LOC115945175, Histone H4 in Macaca mulatta [F7HAP8]

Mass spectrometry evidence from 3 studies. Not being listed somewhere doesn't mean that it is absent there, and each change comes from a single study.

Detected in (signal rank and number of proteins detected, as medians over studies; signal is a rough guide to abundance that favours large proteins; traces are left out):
- primary visual cortex; #100 of 1200 (1 study)
- dorsolateral prefrontal cortex; #150 of 1100 (1 study)
- entorhinal cortex; #170 of 1300 (1 study)
- seminal plasma; #760 of 1600 (1 study)

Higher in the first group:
- albumin-depleted amniotic fluid from pregnant rhesus macaques | gestation day 110 vs day 85 | 2.1x (n=7)

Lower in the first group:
- albumin-depleted amniotic fluid from pregnant rhesus macaques | gestation day 135 vs day 110 | 1.9x (n=7)